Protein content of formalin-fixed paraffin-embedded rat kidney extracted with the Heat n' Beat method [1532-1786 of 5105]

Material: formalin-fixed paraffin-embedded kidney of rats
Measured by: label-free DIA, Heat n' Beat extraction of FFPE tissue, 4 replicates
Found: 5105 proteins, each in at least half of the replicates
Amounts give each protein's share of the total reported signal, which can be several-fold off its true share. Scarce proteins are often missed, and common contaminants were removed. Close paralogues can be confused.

Gene name	Accession	Name	Share (ppm)
Akr1c1	Q3MHS3	Aldo-keto reductase family 1, member C1	59
Echdc3	Q3MIE0	Enoyl-CoA hydratase domain-containing protein 3, mitochondrial	59
Gprc5c	A0A0G2K9B8	G protein-coupled receptor, class C, group 5, member C	59
Pdlim5	Q62920	PDZ and LIM domain protein 5	59
Naga	Q66H12	Alpha-N-acetylgalactosaminidase	59
Igh-1a	P20761	Ig gamma-2B chain C region	59
Gatd1	M0R4Z8	Glutamine amidotransferase-like class 1 domain-containing protein 1	58
Nsf	Q9QUL6	Vesicle-fusing ATPase	58
Dmtn	A0A8I5ZXT2	Dematin	58
Ndufb7	D3ZLT1	NADH dehydrogenase [ubiquinone] 1 beta subcomplex subunit 7	58
Prodh2	B0BNG1	Proline dehydrogenase	58
Pxn	A0A8I6AAE7	Paxillin	58
Hk2	P27881	Hexokinase-2	58
Lypla2	Q9QYL8	Acyl-protein thioesterase 2	58
Msi2	A0A8I6AQW7	RNA-binding protein Musashi homolog 2	58
Ampd3	A0A8I6A0N2	AMP deaminase	58
Bub3	A0A8I5ZYB5	BUB3 mitotic checkpoint protein	58
Mal2	Q7TPB7	MAL2A	58
Serpinb6a	Q6P9U0		58
Prom1	A0A0G2JT89	Prominin 1	58
Snrpa	Q5U214	U1 small nuclear ribonucleoprotein A	58
Psmd3	A0A8I5ZNE7		58
Pfdn1	A0A8I6A6J4		57
Eif3e	Q641X8	Eukaryotic translation initiation factor 3 subunit E	57
Nap1l4	Q5U2Z3	Nucleosome assembly protein 1-like 4	57
Nagk	P81799	N-acetyl-D-glucosamine kinase	57
Pnpla6	M0R715	Patatin-like phospholipase domain containing 6	57
Ide	P35559	Insulin-degrading enzyme	57
Mdp1	D4A4U3	Magnesium-dependent phosphatase 1	57
Tom1	F7EYC4	Target of myb1 membrane trafficking protein	57
Efl1	D3ZXJ5	Elongation factor-like GTPase 1	57
Isg15	D4A3X3	Ubiquitin-like protein ISG15	57
Src	Q9WUD9	Proto-oncogene tyrosine-protein kinase Src	57
Sh3bgrl	A0A8I6GHH3	SH3 domain-binding glutamic acid-rich-like protein 1	57
Spryd4	Q4FZT8	SPRY domain-containing protein 4	57
Syne2	A0A8I5ZNW6	Nesprin-2	57
Eif3g	A0A8I6A906	Eukaryotic translation initiation factor 3 subunit G	57
Pgam5	G3V9N1	Serine/threonine-protein phosphatase PGAM5, mitochondrial	57
Snrpg	B5DEP7	Small nuclear ribonucleoprotein G	57
A0JPQ1	A0JPQ1	Uncharacterized protein C7orf57 homolog	57
Hmgn5	B4F777	High mobility group nucleosome-binding domain-containing protein 5	57
Sar1a	A0A8I6GMG5		56
Lyn	Q07014	Tyrosine-protein kinase Lyn	56
Mrpl11	A0A0G2JYU2	Large ribosomal subunit protein uL11m	56
Vamp8	Q9WUF4	Vesicle-associated membrane protein 8	56
Acat2	Q5XI22	Acetyl-CoA acetyltransferase, cytosolic	56
Ces2c	O70631	Acylcarnitine hydrolase	56
Pfdn5	F7FF81	Prefoldin subunit 5	56
Ktn1	A0A8I6A4W2	Kinectin 1	56
Plekha7	A0A8I6GKY3	Pleckstrin homology domain containing A7	56
Tomm70	Q75Q39	Mitochondrial import receptor subunit TOM70	56
Enpp3	P97675	Ectonucleotide pyrophosphatase/phosphodiesterase family member 3	56
Ca1	B0BNN3	Carbonic anhydrase 1	56
Plvap	Q9WV78	Plasmalemma vesicle-associated protein	56
Cygb	Q921A4	Cytoglobin	56
Dnajc3	Q9R0T3	DnaJ homolog subfamily C member 3	56
Zfp706	A0A0G2K1A1	Zinc finger protein 706	56
Eif3l	A0A8I5ZLD0	Eukaryotic translation initiation factor 3 subunit L	56
Ces1c	P10959	Carboxylesterase 1C	55
Rps15	P62845	Small ribosomal subunit protein uS19	55
Afdn	A0A8I5ZLU6	Afadin	55
Slc5a12	A0A8I5ZQX1		55
Iars2	A0A0G2K261	Isoleucine--tRNA ligase, mitochondrial	55
Coa3	D3Z9I1	Cytochrome c oxidase assembly factor 3	55
Ccar2	F1LM55	Cell cycle and apoptosis regulator 2	55
Marcks	P30009	Myristoylated alanine-rich C-kinase substrate	55
Usp14	A0A0G2JVV5	Ubiquitin carboxyl-terminal hydrolase	55
Tm9sf4	Q4KLL4	Transmembrane 9 superfamily member 4	55
Cd47	P97829	Leukocyte surface antigen CD47	55
Myof	A0A0G2K695	Myoferlin	55
Slc2a2	P12336	Solute carrier family 2, facilitated glucose transporter member 2	55
Serpinc1	F7EY53	Serpin family C member 1	55
Bzw1	A0A8I6A479	Basic leucine zipper and W2 domains 1	55
Nt5e	P21588	5'-nucleotidase	55
Ctbp1	Q9Z2F5	C-terminal-binding protein 1	55
Sec23b	A0A8I5ZKS5	Protein transport protein SEC23	55
Nudt19	Q6AYD9	Acyl-coenzyme A diphosphatase NUDT19	55
Apool	A0A8J8YNE4		55
Magoh	Q27W02	Protein mago nashi homolog	55
Adam10	Q10743	Disintegrin and metalloproteinase domain-containing protein 10	55
Dnajc13	A0A8I6AFJ7	DnaJ heat shock protein family (Hsp40) member C13	55
Actr1b	A0A8I6AKZ9	Actin related protein 1B	55
Me2	A0A0G2K502	Malic enzyme	55
Fhl2	O35115	Four and a half LIM domains protein 2	55
Tsn	A0A8I6AEH3		55
Tpd52l2	Q6PCT3	Tumor protein D54	55
Rab18	Q5EB77	Ras-related protein Rab-18	54
Epcam	O55159	Epithelial cell adhesion molecule	54
Rhoc	B2RYP0	Ras homolog gene family, member C	54
Srrt	A0A8I6AM26	Arsenite-resistance protein 2	54
Cgnl1	D4A3V5	Cingulin-like 1	54
Cyrib	A0A0G2JXI6	CYFIP related Rac1 interactor B	54
Clint1	A0A0G2JW94	Clathrin interactor 1	54
Ckmt1	A0A0G2K0A9		54
Ddi2	A0A8I5Y0Y2	DNA damage inducible 1 homolog 2	54
Snrnp200	F1LNJ2	U5 small nuclear ribonucleoprotein 200 kDa helicase	54
Bag6	Q6MG49	Large proline-rich protein BAG6	54
Slc22a24	Q76M99	Steroid transmembrane transporter SLC22A24	54
Gmfb	Q63228	Glia maturation factor beta	54
Lancl1	Q9QX69	Glutathione S-transferase LANCL1	54
Eif2s2	A0A8I6A6W5		54
Rps6ka3	D3Z8E0	Ribosomal protein S6 kinase	54
Umps	Q4QQS7		54
Fam98b-ps1	A0A8I5ZPB4	Family with sequence similarity 98, member B, pseudogene 1	54
Gps1	A0A0G2JT06	G protein pathway suppressor 1	54
Tfg	A0A0G2K9K4	Trafficking from ER to golgi regulator	54
Lrba	A0A0G2JYR4	Lipopolysaccharide-responsive and beige-like anchor protein	54
Cse1l	D3ZPR0	Exportin-2	54
Ufc1	Q6BBI8	Ubiquitin-fold modifier-conjugating enzyme 1	54
Ppp3ca	P63329	Protein phosphatase 3 catalytic subunit alpha	54
Myef2	A0A0G2K402	Myelin expression factor 2	54
Raly	A0A0G2K974	RALY heterogeneous nuclear ribonucleoprotein	54
Slc22a5	O70594	Organic cation/carnitine transporter 2	54
Lyrm7	A0A8L2QWZ4	Complex III assembly factor LYRM7	53
Emb	O88775	Embigin	53
Ap2a1	D3ZUY8	AP-2 complex subunit alpha	53
Oxnad1	A0A0G2K466	Oxidoreductase NAD-binding domain-containing protein 1	53
Arl3	P37996	ADP-ribosylation factor-like protein 3	53
Htra2	B0BNB9	Serine protease HTRA2, mitochondrial	53
Rufy3	A0A8I6ARF6	RUN and FYVE domain containing 3	53
Pdk2	Q64536	[Pyruvate dehydrogenase (acetyl-transferring)] kinase isozyme 2, mitochondrial	53
Enpp6	B0BND0	Glycerophosphocholine cholinephosphodiesterase ENPP6	53
Glmp	Q68FV6	Glycosylated lysosomal membrane protein	53
Ssb	A0A8I6ACS2		53
Ubxn1	Q499N6	UBX domain-containing protein 1	53
Dglucy	A0A8I5ZU77	D-glutamate cyclase	53
Adrm1	Q9JMB5	Proteasomal ubiquitin receptor ADRM1	53
Prkra	G3V7J2	Interferon-inducible double-stranded RNA-dependent protein kinase activator A	52
Dnaja1	P63036	DnaJ homolog subfamily A member 1	52
Cyfip1	D4A8H8	Cytoplasmic FMR1-interacting protein	52
Rab21	Q6AXT5	Ras-related protein Rab-21	52
Nlrx1	Q5FVQ8	NLR family member X1	52
Grb2	P62994	Growth factor receptor-bound protein 2	52
Pdlim1	P52944	PDZ and LIM domain protein 1	52
Timm44	O35094	Mitochondrial import inner membrane translocase subunit TIM44	52
Etf1	Q5U2Q7	Eukaryotic peptide chain release factor subunit 1	52
Lmo7	A0A8I5ZR48	LIM domain 7	52
Ehd2	Q4V8H8	EH domain-containing protein 2	52
Dek	Q6AXS3	Protein DEK	52
Rtraf	F7EMB2	RNA transcription, translation and transport factor protein	52
Bin1	A0A8I6A3N4	Bridging integrator 1	52
Snrpe	D3ZSP1	Small nuclear ribonucleoprotein E	52
Cacybp	Q6AYK6	Calcyclin-binding protein	52
Psap	P10960	Prosaposin	52
Synj1	A0A8I6A4X9	phosphoinositide 5-phosphatase	52
Aebp1	A2RUV9	Adipocyte enhancer-binding protein 1	52
Myg1	Q641W2	MYG1 exonuclease	52
Thy1	A0A8L2Q3U4	Thy-1 membrane glycoprotein	52
RT1-Bb	P29826	Rano class II histocompatibility antigen, B-1 beta chain	52
Mbnl2	F2Z3T4	Muscleblind-like protein 2	51
Myh11	E9PTU4	Myosin-10	51
Mrpl39	M0R6J0	Large ribosomal subunit protein mL39	51
Nln	P42676	Neurolysin, mitochondrial	51
Urod	B0BN55	Uroporphyrinogen decarboxylase	51
Ap1g1	A0A8I5Y697	AP-1 complex subunit gamma	51
Slfn5	A0A096MK60	Schlafen family member 5	51
Nt5c2	A0A8L2QH70	Cytosolic purine 5'-nucleotidase	51
Stat1	F1M9D6	Signal transducer and activator of transcription	51
Lars1	Q5PPJ6	Leucine--tRNA ligase, cytoplasmic	51
Cenpv	D4A9A3	Centromere protein V	51
Pfas	D4AB17	Phosphoribosylformylglycinamidine synthase	51
Folr1	G3V8M6	Folate receptor alpha	51
Stmn1	P13668	Stathmin	51
Flot2	Q9Z2S9	Flotillin-2	51
Slc25a12	A0A8W1B2M1	Solute carrier family 25 member 12	51
Fhl1	Q9WUH4	Four and a half LIM domains protein 1	51
Serpinb1a	Q4G075	Leukocyte elastase inhibitor A	51
Mrps28	A0A0G2K8L9		51
Scrn2	Q6AYR8	Secernin-2	50
Atp1a4	Q64541	Sodium/potassium-transporting ATPase subunit alpha-4	50
Rbbp7	Q71UF4	Histone-binding protein RBBP7	50
Lamtor1	Q6P791	Ragulator complex protein LAMTOR1	50
Mrps27	A0A8I5ZNY6		50
Slc25a1	P32089	Tricarboxylate transport protein, mitochondrial	50
Tomm40	G3V8F5	Translocase of outer mitochondrial membrane 40	50
Pdap1	Q62785	28 kDa heat- and acid-stable phosphoprotein	50
Pex3	Q9JJK4	Peroxisomal biogenesis factor 3	50
Ncstn	Q8CGU6	Nicastrin	50
Anxa13	A0A8I6ARW1	Annexin	50
Aspg	O88202	60 kDa lysophospholipase	50
Acad9	B1WC61	Complex I assembly factor ACAD9, mitochondrial	50
Chd4	E9PU01	Chromodomain-helicase-DNA-binding protein 4	50
Usp7	A0A8I6AKU3	Ubiquitin carboxyl-terminal hydrolase 7	50
Ren1	P08424	Renin	50
Wdr11	D3Z9L5	WD repeat domain 11	50
Asah1	Q6P7S1	Acid ceramidase	50
Pcyt1a	P19836	Choline-phosphate cytidylyltransferase A	49
Rbbp4	A0A8I6AQI0		49
Fetub	Q9QX79	Fetuin-B	49
Plxnb2	A0A0G2K2Y9	Plexin-B2	49
Mrpl40	P83565	Large ribosomal subunit protein mL40	49
Mrpl2	Q498T4	Large ribosomal subunit protein uL2m	49
Tmt1b	Q562C4	Thiol S-methyltransferase TMT1B	49
Ap1m1	Q32Q06	AP-1 complex subunit mu-1	49
Pnn	D3ZAY8	Pinin	49
Iba57	D4ADG2	Iron-sulfur cluster assembly factor IBA57, mitochondrial	49
Gipc2	Q498D9	PDZ domain-containing protein GIPC2	49
Mprip	G3V9F3	Myosin phosphatase Rho-interacting protein	49
Myo18a	A0A0G2JY08	Myosin XVIIIa	49
Fkbp15	A0A8I5ZXY2	peptidylprolyl isomerase	49
Vamp3	P63025	Vesicle-associated membrane protein 3	49
Hnrnpul1	D4A962	Heterogeneous nuclear ribonucleoprotein U-like 1	49
Ca4	P48284	Carbonic anhydrase 4	49
Rbpms	A0A8I6G705	RNA-binding protein with multiple splicing	49
Ppial4g	M0RCZ9	Peptidyl-prolyl cis-trans isomerase	49
Snrpa1	D3ZZR5	Small nuclear ribonucleoprotein polypeptide A'	49
Pafah1b2	O35264	Platelet-activating factor acetylhydrolase IB subunit alpha2	49
Wdr77	Q4QR85	Methylosome protein WDR77	49
Mrpl15	A0A8I6A254	Large ribosomal subunit protein uL15m	49
Hdhd3	B2RYT7		49
Srm	M0RCX8	Spermidine synthase	49
Retsat	A0A8I6A1R3	All-trans-retinol 13,14-reductase	48
Pml	A0A8I6GKM3	PML nuclear body scaffold	48
ENSRNOG00000068649	D3ZHM9	Ig-like domain-containing protein	48
Tbcb	Q1RP74	Tubulin-folding cofactor B	48
Fubp3	A0A8I6ACQ5	Far upstream element binding protein 3	48
Fdxr	P56522	NADPH:adrenodoxin oxidoreductase, mitochondrial	48
Clu	P05371	Clusterin	48
Tha1	A0A8I6GL69	Threonine aldolase 1	48
Blmh	P70645	Bleomycin hydrolase	48
Mrps21	B2RYT0	Mitochondrial ribosomal protein S21	48
Snu13	P55770	NHP2-like protein 1	48
Acot7	A0A8I6ACH7	Cytosolic acyl coenzyme A thioester hydrolase	48
Pgk2	Q5XIV1	Phosphoglycerate kinase	48
Osbpl1a	Q8K4M9	Oxysterol-binding protein-related protein 1	48
Bola2l2	A0A8I6AEV8	BolA-like protein 2	47
Krt19	Q63279	Keratin, type I cytoskeletal 19	47
Arhgdib	Q5M860		47
Cmas	Q5M963	N-acylneuraminate cytidylyltransferase	47
Npnt	A0A0G2K500	Nephronectin	47
Map7	F1MA82	Microtubule-associated protein 7	47
Thop1	P24155	Thimet oligopeptidase	47
Pcbd2	M0RCX0	Thioredoxin domain containing 15	47
Rab35	Q5U316	Ras-related protein Rab-35	47
Wasf2	Q5FWU0	Wiskott-Aldrich syndrome protein family member	47
Yars1	Q4KM49	Tyrosine--tRNA ligase, cytoplasmic	47
Psmd7	D4AEH3	Proteasome 26S subunit, non-ATPase 7	47
Safb	A0A0G2JZI0	Scaffold attachment factor B	47
Abce1	A0A8I6GEV9		47
Lsm12	A0A8I6GM11	LSM12 homolog	47
Prelp	Q9EQP5	Prolargin	47
Neu1	Q99PW3	Sialidase-1	47
Siae	A0A0A0MY22	Sialate O-acetylesterase	47
Capg	Q6AYC4	Macrophage-capping protein	47
Mycbp	A0A8I5ZT87	Myc binding protein	47
Armc1	B0BN83	Armadillo repeat-containing protein 1	47
Nadk2	Q1HCL7	NAD kinase 2, mitochondrial	47
Metap2	A0A8I6A902	Methionine aminopeptidase 2	47
Copz1	A0A8I6GK73	Coatomer subunit zeta	47
Pnpt1	A0A8I5ZRL9	polyribonucleotide nucleotidyltransferase	47
Osbp	D4A9D8	Oxysterol-binding protein	47
Clpx	Q5U2U0	ATP-dependent clpX-like chaperone, mitochondrial	47
Nucks1	Q9EPJ0	Nuclear ubiquitous casein and cyclin-dependent kinase substrate 1	47
Rmdn3	Q66H15	Regulator of microtubule dynamics protein 3	47
Tsfm	Q9QYU2	Elongation factor Ts, mitochondrial	46